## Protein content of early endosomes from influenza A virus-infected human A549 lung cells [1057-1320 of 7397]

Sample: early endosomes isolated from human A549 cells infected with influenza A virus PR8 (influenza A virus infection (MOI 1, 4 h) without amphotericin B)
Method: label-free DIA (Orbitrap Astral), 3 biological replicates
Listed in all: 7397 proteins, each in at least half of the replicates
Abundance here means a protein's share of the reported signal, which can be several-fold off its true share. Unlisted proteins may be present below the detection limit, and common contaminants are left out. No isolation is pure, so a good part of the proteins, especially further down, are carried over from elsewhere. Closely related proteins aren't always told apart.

Copper-transporting ATPase 1 (ATP7A) [Q04656]: 150 ppm, annotated in: Golgi and cell membrane; Protein CASP (CUX1) [Q13948]: 150 ppm, annotated in: Golgi; Neogenin (NEO1) [Q92859]: 150 ppm, annotated in: cell membrane; Phosphatidylinositol 4-kinase alpha (PI4KA) [P42356]: 140 ppm, annotated in: cytoplasm and cell membrane; X-ray repair cross-complementing protein 5 (XRCC5) [P13010]: 140 ppm, annotated in: nucleus and nucleolus; Eukaryotic translation initiation factor 3 subunit L (EIF3L) [Q9Y262]: 140 ppm, annotated in: cytoplasm; Small ribosomal subunit protein eS17 (RPS17) [P08708]: 140 ppm, annotated in: cytoplasm and nucleus; DnaJ homolog subfamily C member 10 (DNAJC10) [Q8IXB1]: 140 ppm, annotated in: endoplasmic reticulum; Epidermal growth factor receptor kinase substrate 8 (EPS8) [Q12929]: 140 ppm, annotated in: cytoplasm and cell cortex; Peptidyl-prolyl cis-trans isomerase FKBP3 (FKBP3) [Q00688]: 140 ppm, annotated in: nucleus; Proton-coupled folate transporter (SLC46A1) [Q96NT5]: 140 ppm, annotated in: cell membrane and apical cell membrane.
Lanosterol 14-alpha demethylase (CYP51A1) [Q16850]: 140 ppm, annotated in: endoplasmic reticulum and microsome membrane; ER membrane protein complex subunit 6 (EMC6) [Q9BV81]: 140 ppm, annotated in: endoplasmic reticulum; All-trans-retinol 13,14-reductase (RETSAT) [Q6NUM9]: 140 ppm, annotated in: endoplasmic reticulum; Disks large homolog 5 (DLG5) [Q8TDM6]: 140 ppm, annotated in: cell junction and cell membrane; Sodium/hydrogen exchanger 8 (SLC9A8) [Q9Y2E8]: 140 ppm, annotated in: Golgi and endosome; Treacle protein (TCOF1) [Q13428]: 140 ppm, annotated in: nucleus and nucleolus; Autophagy-related protein 2 homolog A (ATG2A) [Q2TAZ0]: 140 ppm, annotated in: preautophagosomal structure membrane and lipid droplet; UBX domain-containing protein 4 (UBXN4) [Q92575]: 140 ppm, annotated in: endoplasmic reticulum and nucleus; Insulin-like growth factor 2 mRNA-binding protein 1 (IGF2BP1) [Q9NZI8]: 140 ppm, annotated in: nucleus and cytoplasm; BAR/IMD domain-containing adapter protein 2 (BAIAP2) [Q9UQB8]: 140 ppm, annotated in: cytoplasm and membrane; Maspardin (SPG21) [Q9NZD8]: 140 ppm, annotated in: cytoplasm and cytosol.
Carnitine O-palmitoyltransferase 1, liver isoform (CPT1A) [P50416]: 140 ppm, annotated in: mitochondrion; GPI-N-acetylgalactosamine transferase PGAP4 (PGAP4) [Q9BRR3]: 140 ppm, annotated in: Golgi; Amyloid beta precursor like protein 2 (APLP2) [Q06481]: 140 ppm, annotated in: cell membrane and nucleus; Thioredoxin-dependent peroxide reductase, mitochondrial (PRDX3) [P30048]: 140 ppm, annotated in: mitochondrion and cytoplasm; Probable ATP-dependent RNA helicase DDX47 (DDX47) [Q9H0S4]: 140 ppm, annotated in: nucleus and nucleolus; Transmembrane protein 237 (TMEM237) [Q96Q45]: 140 ppm, annotated in: membrane and cell projection; Reduced folate transporter (SLC19A1) [P41440]: 140 ppm, annotated in: cell membrane and apical cell membrane; Importin subunit beta-1 (KPNB1) [Q14974]: 140 ppm, annotated in: cytoplasm and nucleus; Protein transport protein Sec23A (SEC23A) [Q15436]: 140 ppm, annotated in: cytoplasmic vesicle and copii-coated vesicle membrane; Ferroptosis suppressor protein 1 (AIFM2) [Q9BRQ8]: 140 ppm, annotated in: lipid droplet and cell membrane; RNA-binding protein 14 (RBM14) [Q96PK6]: 140 ppm, annotated in: nucleus and nucleolus.
Tripartite motif-containing protein 16 (TRIM16) [O95361]: 140 ppm, annotated in: cytoplasm; Rho-associated protein kinase 2 (ROCK2) [O75116]: 140 ppm, annotated in: cytoplasm and cell membrane; Ribonuclease inhibitor (RNH1) [P13489]: 140 ppm, annotated in: cytoplasm and nucleus; Phostensin (PPP1R18) [Q6NYC8]: 140 ppm, annotated in: cytoplasm and cytoskeleton; Transforming acidic coiled-coil-containing protein 1 (TACC1) [O75410]: 140 ppm, annotated in: cytoplasm and nucleus; Cationic amino acid transporter 2 (SLC7A2) [P52569]: 140 ppm, annotated in: cell membrane; Deoxyribonuclease-2-alpha (DNASE2) [O00115]: 140 ppm, annotated in: lysosome; Coiled-coil domain-containing protein 22 (CCDC22) [O60826]: 140 ppm, annotated in: endosome and cytoplasm; Septin-7 (SEPTIN7) [Q16181]: 140 ppm, annotated in: cytoplasm and chromosome; Actin-related protein 2/3 complex subunit 1B (ARPC1B) [O15143]: 140 ppm, annotated in: cytoplasm and cytoskeleton; Non-POU domain-containing octamer-binding protein (NONO) [Q15233]: 140 ppm, annotated in: nucleus and nucleolus.
Lanosterol synthase (LSS) [P48449]: 140 ppm, annotated in: endoplasmic reticulum; Eukaryotic translation initiation factor 3 subunit K (EIF3K) [Q9UBQ5]: 140 ppm, annotated in: nucleus and cytoplasm; Procollagen-lysine,2-oxoglutarate 5-dioxygenase 1 (PLOD1) [Q02809]: 140 ppm, annotated in: rough endoplasmic reticulum membrane; Casein kinase I isoform delta (CSNK1D) [P48730]: 140 ppm, annotated in: cytoplasm and nucleus; C-type mannose receptor 2 (MRC2) [Q9UBG0]: 140 ppm, annotated in: membrane; Protein O-mannosyl-transferase TMTC3 (TMTC3) [Q6ZXV5]: 140 ppm, annotated in: membrane and endoplasmic reticulum; Centrosomal protein of 170 kDa protein B (CEP170B) [Q9Y4F5]: 140 ppm, annotated in: cytoplasm and cytoskeleton; Dolichyl-diphosphooligosaccharide--protein glycosyltransferase subunit DAD1 (DAD1) [P61803]: 140 ppm, annotated in: endoplasmic reticulum; Contactin-associated protein-like 3 (CNTNAP3) [Q9BZ76]: 140 ppm, annotated in: cell membrane and secreted; Vacuolar protein sorting-associated protein 33A (VPS33A) [Q96AX1]: 140 ppm, annotated in: cytoplasmic vesicle and late endosome membrane; Large ribosomal subunit protein eL19 (RPL19) [P84098]: 140 ppm, annotated in: cytoplasm.
PDZ domain-containing protein 11 (PDZD11) [Q5EBL8]: 140 ppm, annotated in: secreted and cytoplasm; Vacuolar fusion protein CCZ1 homolog B (CCZ1B/CCZ1) [P86790]: 140 ppm, annotated in: lysosome; Structural maintenance of chromosomes protein 4 (SMC4) [Q9NTJ3]: 140 ppm, annotated in: nucleus and cytoplasm; Ras-related protein Rab-9A (RAB9A) [P51151]: 140 ppm, annotated in: cell membrane and endoplasmic reticulum; FAS-associated factor 2 (FAF2) [Q96CS3]: 140 ppm, annotated in: cytoplasm and lipid droplet; E3 ubiquitin-protein ligase NEDD4 (NEDD4) [P46934]: 140 ppm, annotated in: cytoplasm and nucleus; Tapasin (TAPBP) [O15533]: 140 ppm, annotated in: endoplasmic reticulum; Protein HTATIP2 (HTATIP2) [Q9BUP3]: 140 ppm, annotated in: cytoplasm; Receptor-type tyrosine-protein phosphatase F (PTPRF) [P10586]: 130 ppm, annotated in: membrane; Cholinephosphotransferase 1 (CHPT1) [Q8WUD6]: 130 ppm, annotated in: Golgi; Transmembrane protein 41B (TMEM41B) [Q5BJD5]: 130 ppm, annotated in: endoplasmic reticulum and endomembrane system.
Pre-mRNA-processing-splicing factor 8 (PRPF8) [Q6P2Q9]: 130 ppm, annotated in: nucleus; Serine/threonine-protein phosphatase 2A 65 kDa regulatory subunit A alpha isoform (PPP2R1A) [P30153]: 130 ppm, annotated in: cytoplasm and nucleus; Beta-1,4-galactosyltransferase 4 (B4GALT4) [O60513]: 130 ppm, annotated in: Golgi and secreted; Protein eva-1 homolog A (EVA1A) [Q9H8M9]: 130 ppm, annotated in: endoplasmic reticulum and lysosome; Protein unc-93 homolog B1 (UNC93B1) [Q9H1C4]: 130 ppm, annotated in: endoplasmic reticulum and endosome; Metal transporter CNNM3 (CNNM3) [Q8NE01]: 130 ppm, annotated in: cell membrane; Tumor protein D52 (TPD52) [P55327]: 130 ppm; 26S proteasome non-ATPase regulatory subunit 7 (PSMD7) [P51665]: 130 ppm; Vacuolar protein sorting-associated protein 35 (VPS35) [Q96QK1]: 130 ppm, annotated in: cytoplasm and membrane; Proliferating cell nuclear antigen (PCNA) [P12004]: 130 ppm, annotated in: nucleus; Coiled-coil domain-containing protein 134 (CCDC134) [Q9H6E4]: 130 ppm, annotated in: endoplasmic reticulum and secreted.
Actin remodeling regulator NHS (NHS) [Q6T4R5]: 130 ppm, annotated in: apical cell membrane and cell projection; Epididymis-specific alpha-mannosidase (MAN2B2) [Q9Y2E5]: 130 ppm, annotated in: secreted; V-type proton ATPase 116 kDa subunit a 2 (ATP6V0A2) [Q9Y487]: 130 ppm, annotated in: cell membrane and endosome membrane; Pecanex-like protein 3 (PCNX3) [Q9H6A9]: 130 ppm, annotated in: membrane; Adenine phosphoribosyltransferase (APRT) [P07741]: 130 ppm, annotated in: cytoplasm; Derlin-2 (DERL2) [Q9GZP9]: 130 ppm, annotated in: endoplasmic reticulum; Fatty acyl-CoA reductase 1 (FAR1) [Q8WVX9]: 130 ppm, annotated in: peroxisome; Coatomer subunit gamma-1 (COPG1) [Q9Y678]: 130 ppm, annotated in: cytoplasm and Golgi; Lysophospholipid acyltransferase 5 (LPCAT3) [Q6P1A2]: 130 ppm, annotated in: endoplasmic reticulum; Lysocardiolipin acyltransferase 1 (LCLAT1) [Q6UWP7]: 130 ppm, annotated in: endoplasmic reticulum; Cyclin-Y (CCNY) [Q8ND76]: 130 ppm, annotated in: cell membrane and nucleus.
Lipid droplet-regulating VLDL assembly factor AUP1 (AUP1) [Q9Y679]: 130 ppm, annotated in: endoplasmic reticulum and lipid droplet; Acetyl-CoA carboxylase 1 (ACACA) [Q13085]: 130 ppm, annotated in: cytoplasm and cytosol; Zinc transporter ZIP10 (SLC39A10) [Q9ULF5]: 130 ppm, annotated in: cell membrane and apical cell membrane; Torsin-1A (TOR1A) [O14656]: 130 ppm, annotated in: endoplasmic reticulum and nucleus; Clathrin interactor 1 (CLINT1) [Q14677]: 130 ppm, annotated in: cytoplasm and perinuclear region; Tyrosine-protein kinase JAK1 (JAK1) [P23458]: 130 ppm, annotated in: endomembrane system; Patatin-like phospholipase domain-containing protein 6 (PNPLA6) [Q8IY17]: 130 ppm, annotated in: endoplasmic reticulum; Calcium-activated potassium channel subunit alpha-1 (KCNMA1) [Q12791]: 130 ppm, annotated in: cell membrane; Myosin light chain 3 (MYL3) [P08590]: 130 ppm; Actin, cytoplasmic 2 (HEL-176) [V9HVZ7]: 130 ppm; Microtubule-associated protein 1B (MAP1B) [P46821]: 130 ppm, annotated in: cytoplasm and cytoskeleton.
Heparan-alpha-glucosaminide N-acetyltransferase (HGSNAT) [Q68CP4]: 130 ppm, annotated in: lysosome; Teneurin-3 (TENM3) [Q9P273]: 130 ppm, annotated in: cell membrane and cell projection; Zinc finger ZZ-type and EF-hand domain-containing protein 1 (ZZEF1) [O43149]: 130 ppm; Protein POF1B (POF1B) [Q8WVV4]: 130 ppm, annotated in: cell junction and tight junction; 1-acyl-sn-glycerol-3-phosphate acyltransferase beta (AGPAT2) [O15120]: 130 ppm, annotated in: endoplasmic reticulum; Bifunctional phosphoribosylaminoimidazole carboxylase/phosphoribosylaminoimidazole succinocarboxamide synthetase (PAICS) [P22234]: 130 ppm; Signal recognition particle 14 kDa protein (SRP14) [P37108]: 130 ppm, annotated in: cytoplasm; Cysteine and glycine-rich protein 2 (CSRP2) [Q16527]: 130 ppm, annotated in: nucleus; Serine/arginine-rich splicing factor 7 (SRSF7) [Q16629]: 130 ppm, annotated in: nucleus and cytoplasm; Inactive tyrosine-protein kinase PRAG1 (PRAG1) [Q86YV5]: 130 ppm, annotated in: cytoplasm and cell junction; Cytochrome P450 2S1 (CYP2S1) [Q96SQ9]: 130 ppm, annotated in: endoplasmic reticulum and microsome membrane.
Carbohydrate sulfotransferase 14 (CHST14) [Q8NCH0]: 130 ppm, annotated in: Golgi; Phospholipid-transporting ATPase IC (ATP8B1) [O43520]: 130 ppm, annotated in: cell membrane and apical cell membrane; Unconventional myosin-XVIIIa (MYO18A) [Q92614]: 130 ppm, annotated in: Golgi and cytoplasm; Septin-2 (SEPTIN2) [Q15019]: 130 ppm, annotated in: cytoplasm and cytoskeleton; Pre-mRNA-processing factor 19 (PRPF19) [Q9UMS4]: 130 ppm, annotated in: nucleus and nucleoplasm; Complement component 1 Q subcomponent-binding protein, mitochondrial (C1QBP) [Q07021]: 130 ppm, annotated in: mitochondrion and nucleus; Proton-coupled zinc antiporter SLC30A5 (SLC30A5) [Q8TAD4]: 130 ppm, annotated in: Golgi and cytoplasmic vesicle; Palmitoyltransferase ZDHHC17 (ZDHHC17) [Q8IUH5]: 130 ppm, annotated in: Golgi and cytoplasmic vesicle membrane; Transmembrane protein 94 (TMEM94) [Q12767]: 130 ppm, annotated in: endoplasmic reticulum; Eukaryotic translation initiation factor 3 subunit E (EIF3E) [P60228]: 130 ppm, annotated in: cytoplasm and nucleus; Transmembrane protein 59 (TMEM59) [Q9BXS4]: 130 ppm, annotated in: late endosome membrane and lysosome.
Aspartate--tRNA ligase, cytoplasmic (DARS1) [P14868]: 130 ppm, annotated in: cytoplasm and cytosol; Serine/threonine-protein kinase 11-interacting protein (STK11IP) [Q8N1F8]: 130 ppm, annotated in: cytoplasm; SH3 domain-binding protein 4 (SH3BP4) [Q9P0V3]: 130 ppm, annotated in: membrane and clathrin-coated pit; Torsin-4A (TOR4A) [Q9NXH8]: 130 ppm, annotated in: membrane; Myosin-1 (MYH1) [P12882]: 130 ppm, annotated in: cytoplasm and myofibril; rRNA 2'-O-methyltransferase fibrillarin (FBL) [P22087]: 130 ppm, annotated in: nucleus and nucleolus; Phenylalanine--tRNA ligase alpha subunit (FARSA) [Q9Y285]: 130 ppm, annotated in: cytoplasm; Gamma-soluble NSF attachment protein (NAPG) [Q99747]: 130 ppm, annotated in: membrane and Golgi; Large ribosomal subunit protein eL27 (RPL27) [P61353]: 130 ppm, annotated in: cytoplasm and cytosol; FACT complex subunit SSRP1 (SSRP1) [Q08945]: 130 ppm, annotated in: nucleus and nucleolus; Low-density lipoprotein receptor (LDLR) [P01130]: 130 ppm, annotated in: cell membrane and membrane.
SH3KBP1-binding protein 1 (SHKBP1) [Q8TBC3]: 130 ppm, annotated in: lysosome; Tubulin beta-3 chain (TUBB3) [Q13509]: 130 ppm, annotated in: cytoplasm and cytoskeleton; Epithelial discoidin domain-containing receptor 1 (DDR1) [Q08345]: 130 ppm, annotated in: cell membrane and secreted; Transmembrane and ubiquitin-like domain-containing protein 2 (TMUB2) [Q71RG4]: 130 ppm, annotated in: membrane; Transferrin receptor protein 1 (A8K6Q8): 130 ppm; UDP-galactose translocator (SLC35A2) [P78381]: 130 ppm, annotated in: endoplasmic reticulum and Golgi; Peptidyl-tRNA hydrolase 2, mitochondrial (PTRH2) [Q9Y3E5]: 130 ppm, annotated in: mitochondrion; Ras-related protein Rab-8B (RAB8B) [Q92930]: 130 ppm, annotated in: cell membrane and cytoplasmic vesicle; Leucine--tRNA ligase, cytoplasmic (LARS1) [Q9P2J5]: 130 ppm, annotated in: cytoplasm; Exocyst complex component 3 (EXOC3) [O60645]: 130 ppm, annotated in: cytoplasm and perinuclear region; Copine-1 (CPNE1) [Q99829]: 130 ppm, annotated in: nucleus and cytoplasm.
Charged multivesicular body protein 1a (CHMP1A) [Q9HD42]: 130 ppm, annotated in: cytoplasm and endosome membrane; Calpain-2 catalytic subunit (CAPN2) [P17655]: 130 ppm, annotated in: cytoplasm and cell membrane; Metal transporter CNNM4 (CNNM4) [Q6P4Q7]: 130 ppm, annotated in: cell membrane; Large ribosomal subunit protein eL30 (RPL30) [P62888]: 130 ppm, annotated in: cytoplasm; 14-3-3 protein eta (YWHAH) [Q04917]: 130 ppm; Clathrin light chain B (CLTB) [P09497]: 130 ppm, annotated in: cytoplasmic vesicle membrane and membrane; Torsin-1B (TOR1B) [O14657]: 130 ppm, annotated in: endoplasmic reticulum and nucleus; STE20-like serine/threonine-protein kinase (SLK) [Q9H2G2]: 130 ppm, annotated in: cytoplasm; Na(+)/H(+) exchange regulatory cofactor NHE-RF1 (NHERF1) [O14745]: 130 ppm, annotated in: cytoplasm and apical cell membrane; Twinfilin-1 (TWF1) [Q12792]: 130 ppm, annotated in: cytoplasm and cytoskeleton; Endoplasmic reticulum transmembrane helix translocase (ATP13A1) [Q9HD20]: 120 ppm, annotated in: endoplasmic reticulum.
Coiled-coil domain-containing protein 93 (CCDC93) [Q567U6]: 120 ppm, annotated in: early endosome; E3 ubiquitin-protein ligase HERC2 (HERC2) [O95714]: 120 ppm, annotated in: cytoplasm and cytoskeleton; Ras-related protein Rap-1b-like protein (RAP1BL/RAP1B) [A6NIZ1]: 120 ppm, annotated in: cell membrane and cytoplasm; Transmembrane 7 superfamily member 3 (TM7SF3) [Q9NS93]: 120 ppm, annotated in: cell membrane; UDP-glucuronic acid decarboxylase 1 (UXS1) [Q8NBZ7]: 120 ppm, annotated in: Golgi; Disco-interacting protein 2 homolog B (DIP2B) [Q9P265]: 120 ppm, annotated in: cell projection and dendrite; [F-actin]-monooxygenase MICAL2 (MICAL2) [O94851]: 120 ppm, annotated in: nucleus and cytoplasm; Vesicle transport protein SFT2B (SFT2D2) [O95562]: 120 ppm, annotated in: membrane; Prohibitin-2 (PHB2) [Q99623]: 120 ppm, annotated in: mitochondrion and cytoplasm; LIM domain only protein 7 (LMO7) [Q8WWI1]: 120 ppm; Protein YIPF1 (YIPF1) [Q9Y548]: 120 ppm, annotated in: Golgi and late endosome membrane.
Very-long-chain enoyl-CoA reductase (TECR) [Q9NZ01]: 120 ppm, annotated in: endoplasmic reticulum; Neuronal calcium sensor 1 (NCS1) [P62166]: 120 ppm, annotated in: Golgi and postsynaptic density; Acyl-CoA-binding domain-containing protein 5 (ACBD5) [Q5T8D3]: 120 ppm, annotated in: peroxisome; Sialidase-1 (NEU1) [Q99519]: 120 ppm, annotated in: lysosome and cell membrane; Adenylate cyclase type 3 (ADCY3) [O60266]: 120 ppm, annotated in: cell membrane and cytoplasm; Heterogeneous nuclear ribonucleoprotein D-like (HNRNPDL) [O14979]: 120 ppm, annotated in: nucleus and cytoplasm; E3 ubiquitin/ISG15 ligase TRIM25 (TRIM25) [Q14258]: 120 ppm, annotated in: cytoplasm and stress granule; Charged multivesicular body protein 4b (CHMP4B) [Q9H444]: 120 ppm, annotated in: cytoplasm and cytosol; Metalloreductase STEAP2 (STEAP2) [Q8NFT2]: 120 ppm, annotated in: endosome membrane and cell membrane; COMM domain-containing protein 10 (COMMD10) [Q9Y6G5]: 120 ppm, annotated in: cytoplasm and nucleus; Cyclin-dependent kinase 1 (CDK1) [P06493]: 120 ppm, annotated in: nucleus and cytoplasm.
Myosin regulatory light chain 11 (MYL11) [Q96A32]: 120 ppm; Proteasome subunit alpha type-2 (PSMA2) [P25787]: 120 ppm, annotated in: cytoplasm and nucleus; DCN1-like protein 3 (DCUN1D3) [Q8IWE4]: 120 ppm, annotated in: cell membrane and cytoplasm; Acyl-CoA (8-3)-desaturase (FADS1) [O60427]: 120 ppm, annotated in: endoplasmic reticulum and mitochondrion; Lamina-associated polypeptide 2, isoform alpha (TMPO) [P42166]: 120 ppm, annotated in: nucleus and chromosome; Transient receptor potential cation channel subfamily M member 4 (TRPM4) [Q8TD43]: 120 ppm, annotated in: cell membrane and endoplasmic reticulum; Proteasome activator complex subunit 2 (PSME2) [Q9UL46]: 120 ppm; Phosphoserine aminotransferase (PSAT1) [Q9Y617]: 120 ppm; Vesicle transport through interaction with t-SNAREs homolog 1A (VTI1A) [Q96AJ9]: 120 ppm, annotated in: cytoplasmic vesicle and Golgi; Sodium/potassium-transporting ATPase subunit alpha-3 (ATP1A3) [P13637]: 120 ppm, annotated in: cell membrane; Splicing factor, proline- and glutamine-rich (SFPQ) [P23246]: 120 ppm, annotated in: nucleus and cytoplasm.
Transmembrane protein 185B (TMEM185B) [Q9H7F4]: 120 ppm, annotated in: membrane; Integrin alpha-4 (ITGA4) [P13612]: 120 ppm, annotated in: membrane; Sortilin (SORT1) [Q99523]: 120 ppm, annotated in: Golgi and endosome membrane; Translation machinery-associated protein 7 (TMA7) [Q9Y2S6]: 120 ppm; Endoplasmic reticulum aminopeptidase 1 (ERAP1) [Q9NZ08]: 120 ppm, annotated in: endoplasmic reticulum; Solute carrier family 38 member 10 (SLC38A10) [Q9HBR0]: 120 ppm, annotated in: membrane; Serine/arginine repetitive matrix protein 2 (SRRM2) [Q9UQ35]: 120 ppm, annotated in: nucleus; GPI-anchor transamidase component PIGT (PIGT) [Q969N2]: 120 ppm, annotated in: endoplasmic reticulum; Palmitoyltransferase ZDHHC20 (ZDHHC20) [Q5W0Z9]: 120 ppm, annotated in: Golgi and cell membrane; Calcium-transporting ATPase (A8K8U3): 120 ppm; Meteorin (METRN) [Q9UJH8]: 120 ppm, annotated in: secreted.
Peptidyl-prolyl cis-trans isomerase FKBP10 (FKBP10) [Q96AY3]: 120 ppm, annotated in: endoplasmic reticulum; Contactin-associated protein 1 (CNTNAP1) [P78357]: 120 ppm, annotated in: membrane and cell junction; 26S proteasome non-ATPase regulatory subunit 3 (PSMD3) [O43242]: 120 ppm; Syntaxin-binding protein 2 (STXBP2) [Q15833]: 120 ppm; Parkinson disease protein 7 (PARK7) [Q99497]: 120 ppm, annotated in: cell membrane and cytoplasm; DnaJ homolog subfamily C member 3 (DNAJC3) [Q13217]: 120 ppm, annotated in: endoplasmic reticulum; Phospholipase D1 (PLD1) [Q13393]: 120 ppm, annotated in: cytoplasm and perinuclear region; Inactive tyrosine-protein kinase 7 (PTK7) [Q13308]: 120 ppm, annotated in: membrane and cell junction; PDZ and LIM domain protein 5 (PDLIM5) [Q96HC4]: 120 ppm, annotated in: postsynaptic density and presynapse; Eukaryotic translation initiation factor 3 subunit A (EIF3A) [Q14152]: 120 ppm, annotated in: cytoplasm; ATP-dependent RNA helicase DDX1 (DDX1) [Q92499]: 120 ppm, annotated in: nucleus and cytoplasm.
Serpin B6 (SERPINB6) [P35237]: 120 ppm, annotated in: cytoplasm; Polypeptide N-acetylgalactosaminyltransferase 14 (GALNT14) [Q96FL9]: 120 ppm, annotated in: Golgi; Rho GDP-dissociation inhibitor 1 (ARHGDIA) [P52565]: 120 ppm, annotated in: cytoplasm; Ras-related protein Rab-31 (RAB31) [Q13636]: 120 ppm, annotated in: Golgi and early endosome; Membrane-bound acylglycerophosphatidylinositol O-acyltransferase MBOAT7 (MBOAT7) [Q96N66]: 120 ppm, annotated in: endoplasmic reticulum; Protein kish-A (TMEM167A) [Q8TBQ9]: 120 ppm, annotated in: Golgi; Transmembrane protein 248 (TMEM248) [Q9NWD8]: 120 ppm, annotated in: membrane; WASH complex subunit 2C (WASHC2C) [Q9Y4E1]: 120 ppm, annotated in: early endosome membrane and cell membrane; Syntaxin-5 (STX5) [Q13190]: 120 ppm, annotated in: endoplasmic reticulum and Golgi; Activator of 90 kDa heat shock protein ATPase homolog 1 (AHSA1) [O95433]: 120 ppm, annotated in: cytoplasm and cytosol; Alpha-adducin (ADD1) [P35611]: 120 ppm, annotated in: cytoplasm and cytoskeleton.
Pre-B-cell leukemia transcription factor-interacting protein 1 (PBXIP1) [Q96AQ6]: 120 ppm, annotated in: cytoplasm and cytoskeleton; Endophilin-A2 (SH3GL1) [Q99961]: 120 ppm, annotated in: cytoplasm and early endosome membrane; Caveolin-2 (CAV2) [P51636]: 120 ppm, annotated in: nucleus and cytoplasm; Chemokine-like factor (CKLF) [Q9UBR5]: 120 ppm, annotated in: secreted and membrane; Ras-related protein Rab-4B (RAB4B) [P61018]: 120 ppm, annotated in: cell membrane and early endosome membrane; Endoplasmic reticulum-Golgi intermediate compartment protein 2 (ERGIC2) [Q96RQ1]: 120 ppm, annotated in: endoplasmic reticulum and Golgi; Syntaxin-binding protein 1 (STXBP1) [P61764]: 120 ppm, annotated in: cytoplasm and cytosol; Importin subunit alpha-1 (KPNA2) [P52292]: 120 ppm, annotated in: cytoplasm and nucleus; Polyprenol dehydrogenase (DHRSX) [Q8N5I4]: 120 ppm, annotated in: lipid droplet and secreted; Transforming growth factor beta-1 proprotein (TGFB1) [P01137]: 120 ppm, annotated in: secreted and extracellular space; DnaJ homolog subfamily B member 12 (DNAJB12) [Q9NXW2]: 120 ppm, annotated in: endoplasmic reticulum and nucleus.
26S proteasome non-ATPase regulatory subunit 11 (PSMD11) [O00231]: 120 ppm, annotated in: nucleus and cytoplasm; Acidic leucine-rich nuclear phosphoprotein 32 family member B (ANP32B) [Q92688]: 120 ppm, annotated in: nucleus and cytoplasm; Derlin-1 (DERL1) [Q9BUN8]: 120 ppm, annotated in: endoplasmic reticulum; Solute carrier family 35 member F2 (SLC35F2) [Q8IXU6]: 120 ppm, annotated in: membrane; Long-chain fatty acid transport protein 1 (SLC27A1) [Q6PCB7]: 120 ppm, annotated in: cell membrane and endomembrane system; GDP-fucose protein O-fucosyltransferase 1 (POFUT1) [Q9H488]: 120 ppm, annotated in: endoplasmic reticulum; S-adenosylmethionine synthase isoform type-2 (MAT2A) [P31153]: 120 ppm; Alpha-2-macroglobulin receptor-associated protein (LRPAP1) [P30533]: 110 ppm, annotated in: rough endoplasmic reticulum lumen and endoplasmic reticulum; ADP/ATP translocase 3 (SLC25A6) [P12236]: 110 ppm, annotated in: mitochondrion and membrane; Putative heat shock protein HSP 90-beta 4 (HSP90AB4P) [Q58FF6]: 110 ppm, annotated in: cytoplasm; Protein YIPF6 (YIPF6) [Q96EC8]: 110 ppm, annotated in: Golgi.
AP-1 complex subunit gamma-1 (AP1G1) [O43747]: 110 ppm, annotated in: Golgi and cytoplasmic vesicle; Epidermal growth factor receptor kinase substrate 8-like protein 2 (EPS8L2) [Q9H6S3]: 110 ppm, annotated in: cytoplasm and cell projection; Calponin-2 (CNN2) [Q99439]: 110 ppm; KIAA1033 protein (KIAA1033) [B7ZKT9]: 110 ppm; Protein FAM177A1 (FAM177A1) [Q8N128]: 110 ppm; Calcineurin B homologous protein 1 (CHP1) [Q99653]: 110 ppm, annotated in: nucleus and cytoplasm; Pinin (PNN) [Q9H307]: 110 ppm, annotated in: nucleus and cell junction; Attractin (ATRN) [O75882]: 110 ppm, annotated in: cell membrane and secreted; Sorting nexin-6 (SNX6) [Q9UNH7]: 110 ppm, annotated in: early endosome and early endosome membrane; EH domain-binding protein 1 (EHBP1) [Q8NDI1]: 110 ppm, annotated in: cytoplasm and membrane; Protein transport protein Sec24B (SEC24B) [O95487]: 110 ppm, annotated in: cytoplasmic vesicle and copii-coated vesicle membrane.
Microtubule-associated protein RP/EB family member 1 (MAPRE1) [Q15691]: 110 ppm, annotated in: cytoplasm and cytoskeleton; Poly [ADP-ribose] polymerase 1 (PARP1) [P09874]: 110 ppm, annotated in: chromosome and nucleus; Bleomycin hydrolase (BLMH) [Q13867]: 110 ppm, annotated in: cytoplasm and cytoplasmic granule; Glutaminyl-peptide cyclotransferase-like protein (QPCTL) [Q9NXS2]: 110 ppm, annotated in: Golgi; Leucine-rich PPR motif-containing protein, mitochondrial (LRPPRC) [P42704]: 110 ppm, annotated in: mitochondrion and nucleus; Vesicle-trafficking protein SEC22a (SEC22A) [Q96IW7]: 110 ppm, annotated in: endoplasmic reticulum; Heterogeneous nuclear ribonucleoprotein M (HNRNPM) [P52272]: 110 ppm, annotated in: nucleus and nucleolus; Inorganic pyrophosphatase (PPA1) [Q15181]: 110 ppm, annotated in: cytoplasm; Xylosyltransferase 2 (XYLT2) [Q9H1B5]: 110 ppm, annotated in: Golgi and secreted; Eukaryotic translation initiation factor 4 gamma 2 (EIF4G2) [P78344]: 110 ppm; Pappalysin-1 (PAPPA) [Q13219]: 110 ppm, annotated in: secreted.